RPS10C (Small ribosomal subunit protein eS10x), Arabidopsis thaliana

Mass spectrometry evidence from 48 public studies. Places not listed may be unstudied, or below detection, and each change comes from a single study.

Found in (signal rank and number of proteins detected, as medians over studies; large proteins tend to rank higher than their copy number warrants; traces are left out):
* mature pollen; rank 130 of 3700 (1 study)
* root; rank 180 of 6600 (5 studies, 120 to 560)
* embryo; rank 100 of 1900 (1 study)
* whole plant; rank 300 of 4600 (5 studies, 110 to 390)
* shoot; rank 380 of 5200 (4 studies, 210 to 840)
* seed; rank 380 of 4600 (2 studies, 360 to 410)
* dry seed; rank 470 of 2800 (1 study)
* rosette; rank 700 of 3800 (3 studies, 180 to 1500)
* seedling; rank 810 of 3900 (14 studies, middle half 580 to 990)
* cultured cells; rank 840 of 3500 (3 studies, 330 to 1200)
* leaf; rank 870 of 3200 (5 studies, 390 to 1900)
* leaf epidermis (Arabidopsis thaliana with Fusarium graminearum); rank 1600 of 3600 (1 study)
* cell suspension culture; rank 1900 of 4800 (1 study)
* leaf epidermis; rank 2300 of 3700 (1 study)

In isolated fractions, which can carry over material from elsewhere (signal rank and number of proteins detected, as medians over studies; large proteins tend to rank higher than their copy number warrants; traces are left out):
* inflorescence, nuclei-enriched extract; rank 100 of 3200 (1 study)
* leaf, membranes; rank 300 of 2600 (1 study)
* cultured cells, clathrin-coated vesicles; rank 1000 of 3400 (1 study)

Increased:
* 26 h vs 6 h after imbibition — seeds of Arabidopsis thaliana Col-0 — 1.9-fold (n=3)
* 48 h white light vs 0 h (etiolated) — whole seedlings of Arabidopsis thaliana Col-0 grown 3 days in the dark — 2.7-fold (n=3)
* 72 h white light vs 0 h (etiolated) — whole seedlings of Arabidopsis thaliana Col-0 grown 3 days in the dark — 2.5-fold (n=3)
* 96 h white light vs 0 h (etiolated) — whole seedlings of Arabidopsis thaliana Col-0 grown 3 days in the dark — 2.3-fold (n=3)
* 48 h phosphate resupply vs continued phosphate starvation — shoots of Arabidopsis thaliana seedlings — 1.9-fold (n=4)
* proUBQ10::sfGFP-MfnG (OMY-producing) vs wild type — shoots of 14-day-old Arabidopsis thaliana seedlings grown on MS Gelzan plates — 1.5-fold (n=3)

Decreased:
* nitrogen starvation vs control with nitrogen, in atg7 knockout — Arabidopsis thaliana plants — 1.6-fold (n=4)
* carbon starvation vs control with carbon, in atg8 nine-gene mutant — Arabidopsis thaliana plants — quantified only in atg8 control (n=4)

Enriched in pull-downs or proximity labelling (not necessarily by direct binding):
* UV crosslinked vs non-crosslinked oligo(dT) capture — oligo(dT) RNA interactome capture pull-downs from leaves of mature Arabidopsis thaliana Col-0 plants — 53-fold (n=4)
* RPL18 pull-down vs Col-0 control — immunoprecipitates from total extracts of Arabidopsis thaliana seedlings — quantified only in RPL18 IP (n=2)
* RPL18 pull-down vs Col-0 control — immunoprecipitates from mitochondria-enriched fractions of Arabidopsis thaliana seedlings — quantified only in RPL18 IP (n=2)
* TurboID-ROP6 pull-down vs TurboID-YFP alone, both mock-treated — streptavidin pull-downs from 7-day-old Arabidopsis thaliana seedlings expressing TurboID-Venus-ROP6 vs streptavidin pull-downs from 7-day-old Arabidopsis thaliana seedlings expressing TurboID-YFP — quantified only in ROP6 mock (n=3)